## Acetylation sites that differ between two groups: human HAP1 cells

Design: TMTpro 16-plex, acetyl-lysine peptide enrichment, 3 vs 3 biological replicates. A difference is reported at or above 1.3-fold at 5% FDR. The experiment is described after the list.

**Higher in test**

| gene | site | accession | description | fold change | consistent replicates | q |
| --- | --- | --- | --- | --- | --- | --- |
| NCOR1 | K1412 | O75376 | Nuclear receptor corepressor 1 | 6.2x | 3/3 | 2e-05 |
| MTA2 | K592 | O94776 | Metastasis-associated protein MTA2 | 4.7x | 3/3 | 5e-06 |
| NCOR2 | K567 | Q9Y618 | Nuclear receptor corepressor 2 | 4.1x | 2/2 | 0.007 |
| RCOR1 | K14 | Q9UKL0 | REST corepressor 1 | 3.3x | 3/3 | 9e-05 |
| RREB1 | K189 | Q92766 | Ras-responsive element-binding protein 1 | 3x | 2/2 | 0.0003 |
| ZNF217 | K853 | O75362 | Zinc finger protein 217 | 3x | 3/3 | 0.01 |
| NCOR2 | K1273 | Q9Y618 | Nuclear receptor corepressor 2 | 2.6x | 3/3 | 0.001 |
| BCORL1 | K1437 | Q5H9F3 | BCL-6 corepressor-like protein 1 | 2.5x | 3/3 | 0.01 |
| ZNF609 | K651 | O15014 | Zinc finger protein 609 | 2.3x | 3/3 | 0.007 |
| ARID5B | K1026 | Q14865 | AT-rich interactive domain-containing protein 5B | 2x | 2/2 | 0.007 |
| NCOR1 | K1945 | O75376 | Nuclear receptor corepressor 1 | 2x | 2/2 | 0.01 |
| SKI | K652 | P12755 | Ski oncogene | 2x | 3/3 | 0.02 |
| SMARCC2 | K326 | Q8TAQ2 | SWI/SNF complex subunit SMARCC2 | 1.9x | 3/3 | 0.01 |
| TCF20 | K1281 | Q9UGU0 | Transcription factor 20 | 1.9x | 3/3 | 0.01 |
| NOLC1 | K110 | Q14978 | Nucleolar and coiled-body phosphoprotein 1 | 1.9x | 2/2 | 0.03 |
| ZNF609 | K157 | O15014 | Zinc finger protein 609 | 1.8x | 3/3 | 0.01 |
| KIF4A | K593 | O95239 | Chromosome-associated kinesin KIF4A | 1.8x | 3/3 | 0.02 |
| H2BC4 | K6 | P62807 | Histone H2B type 1-C/E/F/G/I | 1.8x | 3/3 | 0.01 |
| CIC | K2238 | Q96RK0 | Protein capicua homolog | 1.8x | 3/3 | 0.007 |
| ANKRD11 | K1640 | Q6UB99 | Ankyrin repeat domain-containing protein 11 | 1.8x | 2/2 | 0.01 |
| PPA2 | K81 | Q9H2U2 | Inorganic pyrophosphatase 2, mitochondrial | 1.7x | 3/3 | 0.01 |
| BCOR | K1060 | Q6W2J9 | BCL-6 corepressor | 1.7x | 2/2 | 0.04 |
| INTS9 | K566 | Q9NV88 | Integrator complex subunit 9 | 1.7x | 3/3 | 0.01 |
| BCOR | K392 | Q6W2J9 | BCL-6 corepressor | 1.7x | 3/3 | 0.01 |
| GPATCH8 | K1150 | Q9UKJ3 | G patch domain-containing protein 8 | 1.7x | 3/3 | 0.02 |
| BRD4 | K585 | O60885 | Bromodomain-containing protein 4 | 1.7x | 3/3 | 0.02 |
| ZNF217 | K373 | O75362 | Zinc finger protein 217 | 1.6x | 2/2 | 0.03 |
| SF1 | K15 | Q15637 | Splicing factor 1 | 1.6x | 3/3 | 0.01 |
| NCOA6 | K2058 | Q14686 | Nuclear receptor coactivator 6 | 1.6x | 3/3 | 0.02 |
| SETD2 | K1703 | Q9BYW2 | Histone-lysine N-methyltransferase SETD2 | 1.6x | 3/3 | 0.008 |
| MYH6 | K1326 | P13533 | Myosin-6 | 1.6x | 3/3 | 0.04 |
| NCOR2 | K2290 | Q9Y618 | Nuclear receptor corepressor 2 | 1.6x | 2/2 | 0.02 |
| NUCKS1 | K184 | Q9H1E3 | Nuclear ubiquitous casein and cyclin-dependent kinase substrate 1 | 1.6x | 3/3 | 0.01 |
| SMARCC2 | K590 | Q8TAQ2 | SWI/SNF complex subunit SMARCC2 | 1.6x | 2/2 | 0.02 |
| BCOR | K615 | Q6W2J9 | BCL-6 corepressor | 1.6x | 3/3 | 0.02 |
| JMJD1C | K1297 | Q15652 | Probable JmjC domain-containing histone demethylation protein 2C | 1.6x | 3/3 | 0.03 |
| TNRC18 | K222 | O15417 | Trinucleotide repeat-containing gene 18 protein | 1.6x | 3/3 | 0.02 |
| NCL | K79 | P19338 | Nucleolin | 1.6x | 3/3 | 0.01 |
| ENY2 | K5 | Q9NPA8 | Transcription and mRNA export factor ENY2 | 1.6x | 2/2 | 0.04 |
| SMC5 | K17 | Q8IY18 | Structural maintenance of chromosomes protein 5 | 1.6x | 2/2 | 0.02 |
| RIF1 | K1300 | Q5UIP0 | Telomere-associated protein RIF1 | 1.6x | 3/3 | 0.02 |
| MTA2 | K595 | O94776 | Metastasis-associated protein MTA2 | 1.6x | 3/3 | 0.02 |
| TCF20 | K1267 | Q9UGU0 | Transcription factor 20 | 1.6x | 3/3 | 0.01 |
| PAGR1 | K203 | Q9BTK6 | PAXIP1-associated glutamate-rich protein 1 | 1.5x | 3/3 | 0.01 |
| RAI1 | K1093 | Q7Z5J4 | Retinoic acid-induced protein 1 | 1.5x | 3/3 | 0.03 |
| UBN2 | K1148 | Q6ZU65 | Ubinuclein-2 | 1.5x | 3/3 | 0.01 |
| ARID3B | K120 | Q8IVW6 | AT-rich interactive domain-containing protein 3B | 1.5x | 3/3 | 0.007 |
| SRSF4 | K387 | Q08170 | Serine/arginine-rich splicing factor 4 | 1.5x | 2/2 | 0.02 |
| ZNF608 | K1168 | Q9ULD9 | Zinc finger protein 608 | 1.5x | 3/3 | 0.02 |
| PHAX | K332 | Q9H814 | Phosphorylated adapter RNA export protein | 1.5x | 3/3 | 0.01 |
| FEN1 | K375 | P39748 | Flap endonuclease 1 | 1.5x | 3/3 | 0.01 |
| MRGBP | K200 | Q9NV56 | MRG/MORF4L-binding protein | 1.5x | 3/3 | 0.03 |
| PRDM2 | K690 | Q13029 | PR domain zinc finger protein 2 | 1.5x | 3/3 | 0.02 |
| HMGA2 | K26 | P52926 | High mobility group protein HMGI-C | 1.5x | 3/3 | 0.01 |
| PSPC1 | K14 | Q8WXF1 | Paraspeckle component 1 | 1.5x | 3/3 | 0.01 |
| ZSWIM6 | K12 | Q9HCJ5 | Zinc finger SWIM domain-containing protein 6 | 1.5x | 2/2 | 0.05 |
| DDX17 | K109 | Q92841 | Probable ATP-dependent RNA helicase DDX17 | 1.5x | 3/3 | 0.02 |
| SMARCC1 | K354 | Q92922 | SWI/SNF complex subunit SMARCC1 | 1.5x | 3/3 | 0.04 |
| TIPARP | K32 | Q7Z3E1 | Protein mono-ADP-ribosyltransferase TIPARP | 1.5x | 2/2 | 0.01 |
| PDHA1 | K385 | P08559 | Pyruvate dehydrogenase E1 component subunit alpha, somatic form, mitochondrial | 1.5x | 2/2 | 0.02 |
| NFIC | K280 | P08651 | Nuclear factor 1 C-type | 1.5x | 3/3 | 0.03 |
| HNRNPC | K157 | P07910 | Heterogeneous nuclear ribonucleoproteins C1/C2 | 1.5x | 3/3 | 0.02 |
| ARID5B | K482 | Q14865 | AT-rich interactive domain-containing protein 5B | 1.5x | 2/2 | 0.04 |
| SAMHD1 | K11 | Q9Y3Z3 | Deoxynucleoside triphosphate triphosphohydrolase SAMHD1 | 1.5x | 3/3 | 0.02 |
| ERF | K401 | P50548 | ETS domain-containing transcription factor ERF | 1.5x | 2/2 | 0.05 |
| CSTF3 | K682 | Q12996 | Cleavage stimulation factor subunit 3 | 1.5x | 2/2 | 0.02 |
| CHD9 | K2119 | Q3L8U1 | Chromodomain-helicase-DNA-binding protein 9 | 1.5x | 2/2 | 0.03 |
| SMARCC2 | K584 | Q8TAQ2 | SWI/SNF complex subunit SMARCC2 | 1.5x | 3/3 | 0.03 |
| ZMYND8 | K333 | Q9ULU4 | MYND-type zinc finger-containing chromatin reader ZMYND8 | 1.4x | 3/3 | 0.009 |
| RBBP6 | K1207 | Q7Z6E9 | E3 ubiquitin-protein ligase RBBP6 | 1.4x | 3/3 | 0.007 |
| LENG8 | K400 | Q96PV6 | Leukocyte receptor cluster member 8 | 1.4x | 3/3 | 0.02 |
| CDK12 | K139 | Q9NYV4 | Cyclin-dependent kinase 12 | 1.4x | 2/2 | 0.03 |
| CCDC82 | K208 | Q8N4S0 | Coiled-coil domain-containing protein 82 | 1.4x | 2/2 | 0.05 |
| ZFHX4 | K2885 | Q86UP3 | Zinc finger homeobox protein 4 | 1.4x | 3/3 | 0.03 |
| TOP2A | K1484 | P11388 | DNA topoisomerase 2-alpha | 1.4x | 3/3 | 0.02 |
| PSPC1 | K519 | Q8WXF1 | Paraspeckle component 1 | 1.4x | 3/3 | 0.02 |
| RAI1 | K1083 | Q7Z5J4 | Retinoic acid-induced protein 1 | 1.4x | 3/3 | 0.02 |
| CUL4B | K55 | Q13620 | Cullin-4B | 1.4x | 3/3 | 0.01 |
| QSER1 | K978 | Q2KHR3 | Glutamine and serine-rich protein 1 | 1.4x | 3/3 | 0.01 |
| ZNF217 | K613 | O75362 | Zinc finger protein 217 | 1.4x | 2/2 | 0.03 |
| MDN1 | K5098 | Q9NU22 | Midasin | 1.4x | 3/3 | 0.02 |
| SMARCD1 | K223 | Q96GM5 | SWI/SNF-related matrix-associated actin-dependent regulator of chromatin subfamily D member 1 | 1.4x | 3/3 | 0.02 |
| NCL | K87 | P19338 | Nucleolin | 1.4x | 3/3 | 0.02 |
| RAI1 | K988 | Q7Z5J4 | Retinoic acid-induced protein 1 | 1.4x | 3/3 | 0.02 |
| THRAP3 | K519 | Q9Y2W1 | Thyroid hormone receptor-associated protein 3 | 1.4x | 3/3 | 0.02 |
| ZFHX3 | K1194 | Q15911 | Zinc finger homeobox protein 3 | 1.4x | 2/2 | 0.03 |
| NUCKS1 | K35 | Q9H1E3 | Nuclear ubiquitous casein and cyclin-dependent kinase substrate 1 | 1.4x | 3/3 | 0.03 |
| SLC1A2 | K157 | P43004 | Excitatory amino acid transporter 2 | 1.4x | 2/2 | 0.02 |
| HMGA2 | K90 | P52926 | High mobility group protein HMGI-C | 1.4x | 3/3 | 0.03 |
| PPIL2 | K235 | Q13356 | RING-type E3 ubiquitin-protein ligase PPIL2 | 1.4x | 3/3 | 0.01 |
| OTX2 | K107 | P32243 | Homeobox protein OTX2 | 1.4x | 3/3 | 0.01 |
| NUCKS1 | K196 | Q9H1E3 | Nuclear ubiquitous casein and cyclin-dependent kinase substrate 1 | 1.4x | 3/3 | 0.02 |
| ZNF608 | K727 | Q9ULD9 | Zinc finger protein 608 | 1.4x | 2/2 | 0.03 |
| BRD2 | K614 | P25440 | Bromodomain-containing protein 2 | 1.4x | 3/3 | 0.02 |
| HNRNPL | K62 | P14866 | Heterogeneous nuclear ribonucleoprotein L | 1.4x | 2/2 | 0.03 |
| C15orf39 | K17 | Q6ZRI6 | Uncharacterized protein C15orf39 | 1.4x | 3/3 | 0.04 |
| H2BC5 | K6 | P58876 | Histone H2B type 1-D | 1.4x | 3/3 | 0.02 |
| MED1 | K1391 | Q15648 | Mediator of RNA polymerase II transcription subunit 1 | 1.4x | 2/2 | 0.04 |
| JMJD1C | K1445 | Q15652 | Probable JmjC domain-containing histone demethylation protein 2C | 1.4x | 2/2 | 0.02 |
| BOD1L1 | K2910 | Q8NFC6 | Biorientation of chromosomes in cell division protein 1-like 1 | 1.4x | 3/3 | 0.01 |
| ATF7IP | K946 | Q6VMQ6 | Activating transcription factor 7-interacting protein 1 | 1.4x | 3/3 | 0.04 |
| NONO | K467 | Q15233 | Non-POU domain-containing octamer-binding protein | 1.4x | 3/3 | 0.03 |
| EWSR1 | K641 | Q01844 | RNA-binding protein EWS | 1.4x | 3/3 | 0.04 |
| NCL | K95 | P19338 | Nucleolin | 1.4x | 3/3 | 0.04 |
| NCL | K70 | P19338 | Nucleolin | 1.4x | 3/3 | 0.01 |
| BRPF1 | K896 | P55201 | Peregrin | 1.4x | 3/3 | 0.04 |
| RBM15 | K762 | Q96T37 | RNA-binding protein 15 | 1.4x | 3/3 | 0.02 |
| CCAR2 | K215 | Q8N163 | Cell cycle and apoptosis regulator protein 2 | 1.4x | 3/3 | 0.03 |
| EP300 | K1456 | Q09472 | Histone acetyltransferase p300 | 1.4x | 2/2 | 0.04 |
| SET | K189 | Q01105 | Protein SET | 1.4x | 3/3 | 0.02 |
| TFAP2C | K444 | Q92754 | Transcription factor AP-2 gamma | 1.4x | 3/3 | 0.03 |
| HDGFL3 | K141 | Q9Y3E1 | Hepatoma-derived growth factor-related protein 3 | 1.4x | 3/3 | 0.04 |
| FADS2 | K192 | O95864 | Acyl-CoA 6-desaturase | 1.3x | 2/2 | 0.05 |
| ZNF592 | K126 | Q92610 | Zinc finger protein 592 | 1.3x | 3/3 | 0.03 |
| NCOR2 | K1469 | Q9Y618 | Nuclear receptor corepressor 2 | 1.3x | 3/3 | 0.02 |
| LIN54 | K244 | Q6MZP7 | Protein lin-54 homolog | 1.3x | 3/3 | 0.04 |
| BRD4 | K317 | O60885 | Bromodomain-containing protein 4 | 1.3x | 3/3 | 0.02 |
| NCOR1 | K852 | O75376 | Nuclear receptor corepressor 1 | 1.3x | 3/3 | 0.05 |
| HMGB1 | K177 | P09429 | High mobility group protein B1 | 1.3x | 3/3 | 0.02 |
| H2BC9 | K6 | Q93079 | Histone H2B type 1-H | 1.3x | 3/3 | 0.03 |
| NIPBL | K907 | Q6KC79 | Nipped-B-like protein | 1.3x | 3/3 | 0.03 |
| SUPT6H | K29 | Q7KZ85 | Transcription elongation factor SPT6 | 1.3x | 3/3 | 0.03 |
| DNM2 | K535 | P50570 | Dynamin-2 | 1.3x | 3/3 | 0.03 |
| MEAF6 | K74 | Q9HAF1 | Chromatin modification-related protein MEAF6 | 1.3x | 3/3 | 0.05 |
| NCL | K16 | P19338 | Nucleolin | 1.3x | 3/3 | 0.03 |
| RAI1 | K77 | Q7Z5J4 | Retinoic acid-induced protein 1 | 1.3x | 3/3 | 0.02 |
| HNRNPUL1 | K448 | Q9BUJ2 | Heterogeneous nuclear ribonucleoprotein U-like protein 1 | 1.3x | 2/2 | 0.05 |
| HDAC2 | K439 | Q92769 | Histone deacetylase 2 | 1.3x | 3/3 | 0.02 |
| CMTR1 | K14 | Q8N1G2 | Cap-specific mRNA (nucleoside-2'-O-)-methyltransferase 1 | 1.3x | 3/3 | 0.03 |
| SLC4A1AP | K703 | Q9BWU0 | Kanadaptin | 1.3x | 3/3 | 0.03 |
| STARD9 | K570 | Q9P2P6 | StAR-related lipid transfer protein 9 | 1.3x | 3/3 | 0.01 |
| MDC1 | K472 | Q14676 | Mediator of DNA damage checkpoint protein 1 | 1.3x | 3/3 | 0.02 |
| MLLT1 | K469 | Q03111 | Protein ENL | 1.3x | 3/3 | 0.02 |
| ZNF292 | K2620 | O60281 | Zinc finger protein 292 | 1.3x | 3/3 | 0.02 |
| SMARCC1 | K608 | Q92922 | SWI/SNF complex subunit SMARCC1 | 1.3x | 3/3 | 0.03 |
| ZNF618 | K851 | Q5T7W0 | Zinc finger protein 618 | 1.3x | 3/3 | 0.03 |
| CHLSN | K14 | Q9BRJ6 | Protein cholesin | 1.3x | 3/3 | 0.02 |

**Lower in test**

| gene | site | accession | description | fold change | consistent replicates | q |
| --- | --- | --- | --- | --- | --- | --- |
| CREBBP | K1620 | Q92793 | CREB-binding protein | 1.9x | 2/2 | 0.01 |
| HERC1 | K4174 | Q15751 | Probable E3 ubiquitin-protein ligase HERC1 | 1.8x | 3/3 | 0.02 |
| JADE3 | K38 | Q92613 | Protein Jade-3 | 1.8x | 2/2 | 0.03 |
| EIF4G1 | K739 | Q04637 | Eukaryotic translation initiation factor 4 gamma 1 | 1.7x | 2/2 | 0.01 |
| PRKACB | K343 | P22694 | cAMP-dependent protein kinase catalytic subunit beta | 1.5x | 3/3 | 0.02 |
| H3-3A | K37 | P84243 | Histone H3.3 | 1.5x | 3/3 | 0.01 |
| ZNF212 | K74 | Q9UDV6 | Zinc finger protein 212 | 1.5x | 2/2 | 0.02 |
| PPIB | K215 | P23284 | Peptidyl-prolyl cis-trans isomerase B | 1.5x | 2/2 | 0.02 |
| KMT5B | K20 | Q4FZB7 | Histone-lysine N-methyltransferase KMT5B | 1.5x | 3/3 | 0.03 |
| NPAT | K429 | Q14207 | Protein NPAT | 1.5x | 3/3 | 0.01 |
| MEAF6 | K69 | Q9HAF1 | Chromatin modification-related protein MEAF6 | 1.4x | 3/3 | 0.007 |
| NCOR1 | K1345 | O75376 | Nuclear receptor corepressor 1 | 1.4x | 2/2 | 0.02 |
| SETMAR | K282 | Q53H47 | Histone-lysine N-methyltransferase SETMAR | 1.4x | 3/3 | 0.02 |
| NCOA2 | K785 | Q15596 | Nuclear receptor coactivator 2 | 1.4x | 3/3 | 0.01 |
| DBF4 | K140 | Q9UBU7 | Protein DBF4 homolog A | 1.4x | 3/3 | 0.01 |
| NIPBL | K336 | Q6KC79 | Nipped-B-like protein | 1.4x | 2/2 | 0.02 |
| BRF1 | K590 | Q92994 | Transcription factor IIIB 90 kDa subunit | 1.4x | 3/3 | 0.01 |
| HTATSF1 | K661 | O43719 | 17S U2 SnRNP complex component HTATSF1 | 1.4x | 3/3 | 0.01 |
| RBPMS | K6 | Q93062 | RNA-binding protein with multiple splicing | 1.4x | 3/3 | 0.02 |
| KDM3A | K470 | Q9Y4C1 | Lysine-specific demethylase 3A | 1.4x | 3/3 | 0.05 |
| CASP8AP2 | K1212 | Q9UKL3 | CASP8-associated protein 2 | 1.4x | 3/3 | 0.03 |
| EP300 | K1001 | Q09472 | Histone acetyltransferase p300 | 1.4x | 3/3 | 0.02 |
| HMBS | K74 | P08397 | Porphobilinogen deaminase | 1.4x | 3/3 | 0.01 |
| ZNF451 | K77 | Q9Y4E5 | E3 SUMO-protein ligase ZNF451 | 1.4x | 3/3 | 0.01 |
| MAGEB2 | K114 | O15479 | Melanoma-associated antigen B2 | 1.4x | 3/3 | 0.01 |
| EP300 | K1050 | Q09472 | Histone acetyltransferase p300 | 1.4x | 3/3 | 0.01 |
| CASP8AP2 | K1343 | Q9UKL3 | CASP8-associated protein 2 | 1.4x | 3/3 | 0.01 |
| CREBBP | K1741 | Q92793 | CREB-binding protein | 1.4x | 3/3 | 0.01 |
| RSF1 | K828 | Q96T23 | Remodeling and spacing factor 1 | 1.4x | 2/2 | 0.05 |
| TP53 | K305 | P04637 | Cellular tumor antigen p53 | 1.4x | 3/3 | 0.02 |
| NOSIP | K289 | Q9Y314 | Nitric oxide synthase-interacting protein | 1.4x | 3/3 | 0.01 |
| TRIM33 | K763 | Q9UPN9 | E3 ubiquitin-protein ligase TRIM33 | 1.4x | 3/3 | 0.01 |
| NCOA3 | K596 | Q9Y6Q9 | Nuclear receptor coactivator 3 | 1.4x | 3/3 | 0.01 |
| RAI1 | K802 | Q7Z5J4 | Retinoic acid-induced protein 1 | 1.4x | 3/3 | 0.02 |
| SIRT1 | K610 | Q96EB6 | NAD-dependent protein deacetylase sirtuin-1 | 1.4x | 3/3 | 0.05 |
| KMT2D | K2985 | O14686 | Histone-lysine N-methyltransferase 2D | 1.4x | 3/3 | 0.01 |
| FOXA1 | K160 | P55317 | Hepatocyte nuclear factor 3-alpha | 1.3x | 3/3 | 0.04 |
| CREBZF | K208 | Q9NS37 | CREB/ATF bZIP transcription factor | 1.3x | 3/3 | 0.05 |
| CHMP5 | K114 | Q9NZZ3 | Charged multivesicular body protein 5 | 1.3x | 3/3 | 0.02 |
| TCF12 | K550 | Q99081 | Transcription factor 12 | 1.3x | 2/2 | 0.05 |
| MAEA | K38 | Q7L5Y9 | E3 ubiquitin-protein transferase MAEA | 1.3x | 3/3 | 0.01 |
| ACTR6 | K260 | Q9GZN1 | Actin-related protein 6 | 1.3x | 3/3 | 0.01 |
| DDX46 | K776 | Q7L014 | Probable ATP-dependent RNA helicase DDX46 | 1.3x | 3/3 | 0.01 |
| MED6 | K236 | O75586 | Mediator of RNA polymerase II transcription subunit 6 | 1.3x | 3/3 | 0.01 |
| CCNF | K766 | P41002 | Cyclin-F | 1.3x | 3/3 | 0.02 |
| TERF2IP | K251 | Q9NYB0 | Telomeric repeat-binding factor 2-interacting protein 1 | 1.3x | 3/3 | 0.02 |
| HJURP | K354 | Q8NCD3 | Holliday junction recognition protein | 1.3x | 2/2 | 0.04 |
| NIPBL | K1082 | Q6KC79 | Nipped-B-like protein | 1.3x | 3/3 | 0.02 |
| CHD7 | K2186 | Q9P2D1 | Chromodomain-helicase-DNA-binding protein 7 | 1.3x | 3/3 | 0.01 |
| CREBBP | K1583 | Q92793 | CREB-binding protein | 1.3x | 3/3 | 0.03 |
| EP300 | K1704 | Q09472 | Histone acetyltransferase p300 | 1.3x | 3/3 | 0.02 |
| TET3 | K1623 | O43151 | Methylcytosine dioxygenase TET3 | 1.3x | 2/2 | 0.03 |
| CASKIN2 | K1164 | Q8WXE0 | Caskin-2 | 1.3x | 2/2 | 0.04 |
| WBP11 | K13 | Q9Y2W2 | WW domain-binding protein 11 | 1.3x | 3/3 | 0.02 |
| TSR2 | K128 | Q969E8 | Pre-rRNA-processing protein TSR2 homolog | 1.3x | 3/3 | 0.01 |
| SKI | K351 | P12755 | Ski oncogene | 1.3x | 3/3 | 0.01 |
| ZFP62 | K223 | Q8NB50 | Zinc finger protein 62 homolog | 1.3x | 3/3 | 0.04 |
| IFT140 | K1218 | Q96RY7 | Intraflagellar transport protein 140 homolog | 1.3x | 3/3 | 0.02 |
| CREBZF | K312 | Q9NS37 | CREB/ATF bZIP transcription factor | 1.3x | 3/3 | 0.05 |
| DDX24 | K17 | Q9GZR7 | ATP-dependent RNA helicase DDX24 | 1.3x | 3/3 | 0.01 |
| AMER1 | K27 | Q5JTC6 | APC membrane recruitment protein 1 | 1.3x | 3/3 | 0.02 |
| ZNF536 | K629 | O15090 | Zinc finger protein 536 | 1.3x | 3/3 | 0.05 |
| ZNF473 | K290 | Q8WTR7 | Zinc finger protein 473 | 1.3x | 3/3 | 0.02 |
| RNF220 | K184 | Q5VTB9 | E3 ubiquitin-protein ligase RNF220 | 1.3x | 3/3 | 0.01 |
| SRSF11 | K416 | Q05519 | Serine/arginine-rich splicing factor 11 | 1.3x | 2/2 | 0.03 |
| MAML1 | K822 | Q92585 | Mastermind-like protein 1 | 1.3x | 3/3 | 0.02 |
| EEF1A1 | K318 | P68104 | Elongation factor 1-alpha 1 | 1.3x | 3/3 | 0.02 |
| RALGAPA1 | K1145 | Q6GYQ0 | Ral GTPase-activating protein subunit alpha-1 | 1.3x | 3/3 | 0.02 |
| MLLT1 | K259 | Q03111 | Protein ENL | 1.3x | 3/3 | 0.01 |
| FASN | K673 | P49327 | Fatty acid synthase | 1.3x | 2/2 | 0.04 |
| CLSPN | K947 | Q9HAW4 | Claspin | 1.3x | 3/3 | 0.04 |
| RPL35 | K43 | P42766 | Large ribosomal subunit protein uL29 | 1.3x | 3/3 | 0.02 |
| RSF1 | K662 | Q96T23 | Remodeling and spacing factor 1 | 1.3x | 3/3 | 0.01 |
| HMGN1 | K27 | P05114 | Non-histone chromosomal protein HMG-14 | 1.3x | 3/3 | 0.01 |
| EP300 | K1180 | Q09472 | Histone acetyltransferase p300 | 1.3x | 3/3 | 0.03 |
| CCDC86 | K225 | Q9H6F5 | Coiled-coil domain-containing protein 86 | 1.3x | 3/3 | 0.02 |

The two groups: MS-275 (3 µM, 6 h) vs untreated. Wild-type human HAP1 cells were treated with 3 µM MS-275 (entinostat) for 6 hours and compared with untreated cells. MS-275 is a benzamide inhibitor of the class I deacetylases HDAC1, HDAC2 and HDAC3. Acetylated peptides were enriched with an anti-acetyl-lysine antibody after isobaric labelling.

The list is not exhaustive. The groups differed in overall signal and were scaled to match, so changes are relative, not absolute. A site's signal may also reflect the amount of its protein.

The largest rises are on subunits of deacetylase corepressor complexes: NCOR1 and NCOR2, the NuRD subunit MTA2, the CoREST scaffold RCOR1, BCOR and BCORL1, and ZNF217. Among the falls are sites on the acetyltransferases CBP and p300. Site levels are not corrected for protein abundance.